**Ixodes ricinus A0A0K8RP16, Dolichyl-diphosphooligosaccharide--protein glycosyltransferase subunit 1**

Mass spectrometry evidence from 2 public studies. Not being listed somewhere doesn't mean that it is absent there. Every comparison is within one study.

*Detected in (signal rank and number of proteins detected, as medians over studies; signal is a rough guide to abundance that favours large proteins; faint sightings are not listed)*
* midgut; rank 380 of 930 (2 studies, 290 to 480)

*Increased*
* midgut of adult female Ixodes ricinus ticks | 3 days of feeding vs unfed | 2-fold (n=3)
* midgut of adult female Ixodes ricinus ticks | 5 days of feeding vs unfed | 3.4-fold (n=3)
* midgut of adult female Ixodes ricinus ticks | 11 days after detachment vs unfed | 2.6-fold (n=3)